Frmd8 FERM domain-containing protein 8 in Mus musculus

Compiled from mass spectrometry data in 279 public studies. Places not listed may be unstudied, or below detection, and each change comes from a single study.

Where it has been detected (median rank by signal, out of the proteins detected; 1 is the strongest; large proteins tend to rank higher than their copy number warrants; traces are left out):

  γδT17 cells: #200 of 6100 (1 study)
  immortalized macrophages: #940 of 4900 (1 study)
  peripheral nerve: #910 of 2900 (1 study)
  sciatic nerve: #1400 of 5500 (6 studies, 860 to 1900)
  bone marrow inflammatory monocytes: #1600 of 6700 (1 study)
  induced regulatory T cells: #1300 of 3800 (1 study)
  monocytic MDSCs: #1000 of 1900 (1 study)
  naive CD4+ T cells: #1600 of 4200 (2 studies, 940 to 2200)
  kidney tubules: #2000 of 6100 (2 studies, 2000 to 2100)
  NCU10K cells: #1600 of 3600 (1 study)
  podocytes: #2400 of 7400 (1 study)
  cultured microglia: #2400 of 7000 (1 study)
  kidney glomerulus: #2700 of 8800 (1 study)
  cortical thymic epithelial cells: #1600 of 2900 (1 study)
  C2C12 cells: #2500 of 7200 (1 study)
  glomerulus: #2300 of 6200 (4 studies, 600 to 3900)
  dorsal root ganglion: #2600 of 7900 (3 studies, 2300 to 2700)
  bone marrow-derived dendritic cells: #1700 of 3200 (1 study)
  spinal cord: #2100 of 5300 (2 studies, 2100 to 2200)
  brainstem: #2100 of 5000 (2 studies, 1800 to 2300)
  lung: #2500 of 6600 (11 studies, middle half 2000 to 3300)
  lung adenocarcinoma cells: #2300 of 5500 (1 study)
  granulosa cells: #1700 of 3200 (1 study)
  J774A.1 cells: #2400 of 5900 (1 study)
  activated CD4+ T cells: #2100 of 4600 (2 studies, 1800 to 2400)
  bone marrow-derived macrophages: #2400 of 6100 (9 studies, middle half 2300 to 3200)
  spinal cord macrophages: #2800 of 8400 (1 study)
  pericytes: #2200 of 5000 (1 study)
  gonadal adipose tissue: #2500 of 6400 (1 study)
  cytotoxic T cells: #2700 of 6600 (5 studies, 1500 to 3200)
  CD4+ T cells: #2900 of 7100 (7 studies, 2300 to 3300)
  glomeruli: #3400 of 9700 (1 study)
  bone marrow neutrophils: #2300 of 4200 (1 study)
  brain endothelial cells: #2600 of 5500 (3 studies, 1900 to 3400)
  LM3 cells: #2700 of 5800 (1 study)
  subcutaneous adipose tissue: #3400 of 8700 (1 study)
  RAW264.7 cells: #2900 of 6200 (1 study)
  naive CD8+ T cells: #2500 of 4700 (2 studies)
  mIMCD3 cells: #2700 of 5400 (1 study)
  iKras PDAC cells: #2600 of 5100 (1 study)
  subcutaneous white adipose tissue: #2900 of 6100 (3 studies, 2500 to 4300)
  epididymal white adipose tissue: #3100 of 6700 (2 studies, 2400 to 3800)
  late 1-cell embryo: #2700 of 5200 (2 studies, 2000 to 3500)
  bEnd.3 cells: #2800 of 5300 (2 studies, 2600 to 3000)
  visceral adipose tissue: #3100 of 6400 (2 studies, 2700 to 3500)
  paw skin: #3200 of 6900 (2 studies, 2900 to 3500)
  CGR8 cells: #3000 of 6000 (1 study)
  spleen T cells: #2200 of 3300 (1 study)
  cortico-hippocampal neurons: #2400 of 4000 (1 study)
  large intestine: #3400 of 7300 (1 study)
  macrophages: #2900 of 5500 (2 studies, 2300 to 3600)
  spinal cord stem cell cultures: #3500 of 7700 (1 study)
  liver endothelial cells: #2500 of 4100 (1 study)
  mesangial cells: #2400 of 3500 (1 study)
  Th2 cells: #3400 of 7200 (2 studies, 2500 to 4200)
  reprogrammed hepatocytes: #2500 of 3800 (1 study)
  liver sinusoidal endothelial cells: #3200 of 6500 (1 study)
  thoracic aorta: #3600 of 7900 (1 study)
  ovary: #3300 of 6900 (2 studies, 2300 to 4400)
  peritoneal macrophages: #3400 of 6800 (1 study)
  spinal cord neural stem cells: #3000 of 5400 (1 study)
  lung neutrophils: #2500 of 3800 (1 study)
  immortalized bone marrow-derived macrophages: #3000 of 5100 (3 studies, 2000 to 3900)
  CD8+ T cells: #3400 of 6700 (11 studies, middle half 2800 to 3800)
  heart: #3000 of 5100 (4 studies, 2800 to 4400)
  cerebellum: #3400 of 6600 (5 studies, 2400 to 4300)
  ileum: #3300 of 6100 (1 study)
  embryonic fibroblasts: #3400 of 6600 (12 studies, middle half 2500 to 3700)
  lung fibroblasts: #3500 of 7100 (1 study)
  glomerular endothelial cells: #2700 of 4000 (1 study)
  AML12 cells: #2700 of 4100 (3 studies, 2200 to 4400)
  blood progenitor cells: #3900 of 8300 (1 study)
  proximal colon: #3300 of 5900 (1 study)
  fibroblasts: #3800 of 7900 (1 study)
  heart left ventricle: #3000 of 5100 (2 studies, 3000 to 3100)
  preosteoclasts: #3200 of 5600 (1 study)
  hepatoma cells: #4000 of 8600 (1 study)
  nucleus pulposus: #2800 of 4300 (1 study)
  MutuDC cells: #3500 of 6400 (1 study)
  mast cells: #3500 of 6600 (1 study)
  distal colon: #3300 of 6000 (1 study)
  spleen: #3900 of 8100 (5 studies, 2600 to 4600)
  astrocytes: #3600 of 6800 (2 studies, 3100 to 4100)
  B cells: #3400 of 6000 (1 study)
  activated splenocytes: #3100 of 5000 (1 study)
  bone marrow: #3800 of 7600 (2 studies, 2700 to 4900)
  corpus callosum: #3100 of 5100 (2 studies, 2500 to 3700)
  embryonic stem cells: #3400 of 6100 (11 studies, middle half 3200 to 4000)
  brain: #3400 of 6000 (17 studies, middle half 2900 to 4400)
  thalamus: #4200 of 8800 (1 study)
  MII oocytes: #3200 of 5200 (2 studies, 2800 to 3700)
  cecum: #2900 of 4200 (1 study)
  brown adipose tissue: #4000 of 7900 (1 study)
  muscle stem cells: #3400 of 5900 (2 studies, 3100 to 3800)
  lung tumor: #3400 of 5500 (1 study)
  kidney: #3500 of 5900 (16 studies, middle half 3100 to 4100)
  kidney medullary cells: #2900 of 4200 (1 study)
  gastruloids: #3200 of 5000 (1 study)
  hippocampus: #3800 of 6600 (10 studies, middle half 2800 to 4700)
  gonadal white adipocytes: #4100 of 7600 (1 study)
  splenic red pulp macrophages: #3700 of 6400 (1 study)
  T cells: #3800 of 6800 (2 studies, 3700 to 4000)
  pancreatic cancer organoids: #3300 of 5100 (1 study)
  stomach: #4100 of 7700 (3 studies, 3300 to 5200)
  small cell lung cancer cells: #3500 of 5700 (1 study)
  thymus: #4200 of 7900 (2 studies, 3500 to 4800)
  colon: #3800 of 6400 (4 studies, 2000 to 6000)
  BV-2 cells: #4000 of 7100 (2 studies, 3700 to 4300)
  pancreatic cancer cells: #4000 of 7100 (1 study)
  cortical astrocytes: #3900 of 6500 (1 study)
  BMA3.1A7 cells: #3600 of 5500 (1 study)
  tenocytes: #3800 of 6200 (1 study)
  posterior presomitic mesoderm: #4200 of 7400 (1 study)
  skin fibroblasts: #3600 of 5400 (1 study)
  left ventricle: #3400 of 4900 (1 study)
  testis: #4600 of 8900 (2 studies, 4300 to 5000)
  marginal zone B cells: #3400 of 4900 (1 study)
  cerebral cortex: #4300 of 7600 (2 studies, 4100 to 4400)
  splenic marginal zone B cells: #3400 of 4900 (1 study)
  microglia: #4100 of 7000 (5 studies, 2900 to 4200)
  left atrium: #3600 of 5500 (1 study)
  intestinal epithelial cells: #4200 of 7300 (1 study)
  hippocampal neurons: #4200 of 7300 (2 studies, 4100 to 4300)
  MEF cells: #3500 of 5100 (1 study)
  right atrium: #3700 of 5500 (2 studies)
  LLC cells: #3700 of 5500 (1 study)
  liver: #4200 of 7300 (14 studies, middle half 3800 to 5200)
  colon epithelial cells: #4300 of 7300 (2 studies)
  AML cells: #3800 of 5600 (1 study)
  striatum: #4500 of 7800 (3 studies, 2400 to 5200)
  primary myoblasts: #3900 of 6000 (1 study)
  Hepa 1-6 cells: #4500 of 7800 (1 study)
  NIH-3T3 cells: #4000 of 6200 (2 studies, 3700 to 4400)
  forebrain: #4500 of 7600 (1 study)
  adipose tissue: #4300 of 6500 (1 study)
  IMG microglial cells: #4700 of 7700 (2 studies, 4500 to 5000)
  intestine: #4800 of 7800 (2 studies, 4300 to 5300)
  somites: #5000 of 7500 (1 study)
  B16-F10 cells: #5000 of 7400 (1 study)
  ML-1 cells: #4900 of 7000 (1 study)
  anterior presomitic mesoderm: #5300 of 7500 (1 study)

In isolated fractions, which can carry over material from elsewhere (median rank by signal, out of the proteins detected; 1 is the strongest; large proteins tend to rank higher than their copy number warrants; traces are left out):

  dermal microvascular endothelial cells, extracellular vesicles: #600 of 3300 (1 study)
  brain and spinal cord, myelin: #850 of 4400 (1 study)
  T-cell blasts, T-cell immunological synaptosomes: #910 of 3300 (1 study)
  lung, nuclear extract: #1800 of 7400 (1 study)
  bone marrow, cytoplasm: #2100 of 7300 (1 study)
  bone marrow, membranes: #2500 of 8500 (1 study)

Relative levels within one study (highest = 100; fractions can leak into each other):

  cultured microglia 100, BV-2 cells 30, microglia 24
  lung 100, brain 63, spleen 61, gonadal adipose tissue 61, down to heart 22
  sciatic nerve 100, dorsal root ganglion 40, dorsal spinal cord 36, paw skin 31
  fractions of 4T1 cells: small extracellular vesicles 100, motile vesicles 27, large extracellular vesicles 22, blebbisomes 18, down to 2800 g pellet 5

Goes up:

  TLR9 ligand added vs none, in wild-type B cells stimulated with anti-IgM and anti-CD40 — splenic CD23+ B cells from mice, purified and stimulated in vitro — 1.3x (n=4)
  TLR9 ligand added vs none, in Rock1 knockout B cells stimulated with anti-IgM and anti-CD40 — splenic CD23+ B cells from mice, purified and stimulated in vitro — 1.4x (n=4)
  4 weeks vs 1 week of age — brain of C57BL/6J mice — 2.1x (n=9)
  Acly shRNA knockdown vs control — mouse C3H10T1/2 cells — 1.6x (n=3)
  Ant2 knockout vs wild type — CD8 T cells from spleen of mice — quantified only in Ant2 knockout (n=5)
  DSS colitis day 10 vs healthy — decellularized extracellular matrix of colon from mice — 1.8x (n=5)
  DSS colitis day 80 vs healthy — decellularized extracellular matrix of colon from mice — 1.8x (n=5)
  day 4 neutrophils vs day 0 progenitors, control cells — neutrophils differentiated from mouse Hoxb8 cells for 4 days vs mouse Hoxb8 cell-derived progenitors, before differentiation — 2.1x (n=3)
  LPS (6 h) vs untreated — immortalized mouse macrophages (wild type) — 1.6x (n=3)
  LPS (6 h) vs untreated, in MARCKS knockout cells — immortalized mouse macrophages with CRISPR MARCKS knockout — 1.7x (n=3)
  LPS (24 h) vs untreated, in MARCKS knockout cells — immortalized mouse macrophages with CRISPR MARCKS knockout — 1.5x (n=3)
  hepatocyte-specific Atg7 knockout vs control — cytoplasmic fraction of livers from 3-month-old C57BL/6 mice — 3.6x
  tirapazamine-resistant subline (kept in 5 µM tirapazamine) vs parental line — mouse MH22a hepatoma cells — 1.4x (n=3)
  cerulein-induced acute pancreatitis vs sham — pancreas of mice — 1.7x (n=6)
  early diplotene vs late pachytene spermatocytes — sorted male germ cells from mouse testis — 2.1x (n=3)

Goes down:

  LPS + IL-4 stimulation vs naive — primary B cells from mouse lymph nodes, activated in culture — 1.7x (n=3)
  activated vs naive — primary B cells from mouse lymph nodes — 2.6x (n=3)
  LPS and IL-4 (24 h) vs naive — CD19+ B cells sorted from lymph nodes of adult C57BL/6 mice — 1.7x (n=3)
  anti-IgM (40 h) vs naive — B cells purified from lymph nodes of adult C57BL/6 mice — 2.6x (n=3)
  anti-IgM + anti-CD40 (40 h) vs naive — B cells purified from lymph nodes of adult C57BL/6 mice — 3.1x (n=3)
  anti-IgM + anti-CD40 + IL-4 (40 h) vs naive — B cells purified from lymph nodes of adult C57BL/6 mice — 2.8x (n=3)
  anti-IgM + IL-4 (40 h) vs naive — B cells purified from lymph nodes of adult C57BL/6 mice — 2.4x (n=3)
  wild-type C. rodentium-attached cells (6 dpi) vs uninfected — EpCAM+ colonic epithelial cells sorted from distal colon of C57BL/6 mice — 2.2x (n=3)
  CRM12 C. rodentium-attached cells (6 dpi) vs uninfected — EpCAM+ colonic epithelial cells sorted from distal colon of C57BL/6 mice — 2.2x (n=3)
  TCR restimulation (4 h) vs unstimulated — cytotoxic CD8+ T cells (CTL) generated in culture from P14 TCR-transgenic mouse lymphocytes — 2.7x (n=3)
  120 h vs 0 h — mouse embryonic stem cell-derived gastruloids — 1.6x (n=3)
  transfected Kdo2-lipid A (1 ng/mL, 24 h) vs untreated — immortalized bone-marrow-derived macrophages from mice — 2.1x (n=3)
  wild-type Citrobacter rodentium infection vs uninfected — intestinal epithelial cells isolated from the colon of mice — 1.5x (n=2)
  APP NL-G-F knock-in vs wild type, 12 months old — CD11b-positive microglia isolated from cerebrum of mice — 1.5x (n=3)
  4F mini-oocytes (day 21) vs in vivo fully grown oocytes — oocyte-like cells (mini-oocytes) induced in culture from mouse embryonic stem cells vs fully grown oocytes collected from ovaries of mice — 2.4x (n=3)
  8F mini-oocytes (day 21) vs in vivo fully grown oocytes — oocyte-like cells (mini-oocytes) induced in culture from mouse embryonic stem cells vs fully grown oocytes collected from ovaries of mice — 1.8x (n=3)
  IFN-γ and LPS (24 h) vs untreated — mouse RAW264.7 macrophage cell line — 2.5x (n=3, technical repeats)
  round spermatids vs late diplotene spermatocytes — sorted male germ cells from mouse testis — 1.7x (n=3)
  zygotene vs leptotene spermatocytes — sorted male germ cells from mouse testis — 1.6x (n=3)

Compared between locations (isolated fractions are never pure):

  MoVes vs small EVs — extracellular vesicles from mouse 4T1 breast cancer cells — 3.4x lower (n=3)
  isolated brain endothelial cells vs full brain tissue — Mus musculus — 2.2x higher (n=4)
  kidney vs brain — Mus musculus — 1.7x lower (n=2)
  kidney vs liver, ZT4 — Mus musculus nuclear extract — 2.1x higher (n=3)
  kidney vs liver, ZT7 — Mus musculus nuclear extract — 1.8x higher (n=3)
  kidney vs liver, ZT10 — Mus musculus nuclear extract — 1.9x higher (n=3)
  liver vs brain — Mus musculus — 1.6x lower (n=2)
  lung vs liver, ZT7 — Mus musculus nuclear extract — 4.2x higher (n=3)
  lung vs liver, ZT10 — Mus musculus nuclear extract — 4.4x higher (n=3)
  TIS vs parental cell lysate — Mus musculus T-cell blasts — 110x higher (n=3)
  TIS vs parental cell lysate — Mus musculus T-cell blasts — 13x higher (n=3)
  exosomes vs parental cell lysate — Mus musculus T-cell blasts — 31x higher (n=3)

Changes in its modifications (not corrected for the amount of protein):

  S17 phosphorylation (Q3UFK8): JAK2 V617F vs wild-type JAK2, both untreated — mouse Ba/F3 pro-B cells expressing JAK2 — 3x lower (n=4)
  S17 phosphorylation (Q3UFK8): EPO vs untreated, wild-type JAK2 — mouse Ba/F3 pro-B cells expressing JAK2 — 5.6x lower (n=4)
  S17 phosphorylation (Q3UFK8): ruxolitinib and EPO vs EPO alone, wild-type JAK2 — mouse Ba/F3 pro-B cells expressing JAK2 — 6.5x higher (n=4)
  S20 phosphorylation (Q3UFK8): JAK2 V617F vs wild-type JAK2, both untreated — mouse Ba/F3 pro-B cells expressing JAK2 — quantified only in WT untreated (n=4)
  S20 phosphorylation (Q3UFK8): EPO vs untreated, wild-type JAK2 — mouse Ba/F3 pro-B cells expressing JAK2 — quantified only in WT untreated (n=4)
  S20 phosphorylation (Q3UFK8): 4OHT induction of cRAF-ErT2 (2 h) vs non-induced, both with DMSO — Erk1-knockout, Erk2-null mouse embryonic stem cells expressing analogue-sensitive Erk2 Q103A and inducible cRAF-ErT2 — 1.8x higher (n=3)
  S21 phosphorylation (Q3UFK8): 4OHT induction of cRAF-ErT2 (2 h) vs non-induced, both with DMSO — Erk1-knockout, Erk2-null mouse embryonic stem cells expressing analogue-sensitive Erk2 Q103A and inducible cRAF-ErT2 — 1.8x higher (n=3)
  S21 and/or S24 phosphorylation (Q3UFK8): insulin (100 nM, 10 min) vs no insulin, in MPQ-treated cells — mouse 3T3-L1 adipocytes differentiated in culture — 1.6x higher (n=4)
  S21 and/or S24 phosphorylation (Q3UFK8): chronic insulin vs untreated, both insulin-stimulated — mouse 3T3-L1 adipocytes differentiated in culture — 1.6x lower (n=4)
  S23 phosphorylation (Q3UFK8): pilocarpine-induced status epilepticus vs mock treatment, both 24 h after, diazepam given to both — hippocampus of adult male C57BL/6N mice — 1.3x higher (n=4)
  S24 phosphorylation (Q3UFK8): insulin stimulation vs no insulin, both untreated — 3T3-L1 adipocytes differentiated in culture from fibroblasts — 1.7x higher (n=4)
  S24 phosphorylation (Q3UFK8): JAK2 V617F vs wild-type JAK2, both untreated — mouse Ba/F3 pro-B cells expressing JAK2 — 1.9x lower (n=4)
  S24 phosphorylation (Q3UFK8): Fgfr2 lacking exon 18 overexpression vs GFP — mouse NMuMG mammary epithelial cells stably expressing the indicated construct — 1.6x higher (n=4)
  S409 phosphorylation (Q3UFK8): TNF vs untreated, both insulin-stimulated — mouse 3T3-L1 adipocytes differentiated in culture — 1.5x higher (n=4)
  S409 phosphorylation (Q3UFK8): 450 mOsm/l medium vs 350 mOsm/l control, both at 37 °C — quiescent primary lung fibroblasts from mice, grown to confluence in culture — 1.7x higher (n=2)
  S409 phosphorylation (Q3UFK8): Fgfr2 lacking exon 18 overexpression vs GFP — mouse NMuMG mammary epithelial cells stably expressing the indicated construct — 1.6x higher (n=4)
  S440 phosphorylation (Q3UFK8): etoposide (0.5 µM, 4 h) vs untreated — mouse embryonic stem cells grown in SILAC medium — 2.1x higher (n=2)
  S440 phosphorylation (Q3UFK8): Fgfr2 lacking exon 18 overexpression vs GFP — mouse NMuMG mammary epithelial cells stably expressing the indicated construct — 1.6x higher (n=4)
  T439 phosphorylation (Q3UFK8): 4OHT induction of cRAF-ErT2 (2 h) vs non-induced, both with DMSO — Erk1-knockout, Erk2-null mouse embryonic stem cells expressing analogue-sensitive Erk2 Q103A and inducible cRAF-ErT2 — 1.6x higher (n=3)
  Y423 phosphotyrosine (Q3UFK8): Fgfr2 lacking exon 18 vs full-length Fgfr2 — mouse NMuMG mammary epithelial cells stably expressing the indicated construct — 2.4x higher (n=3)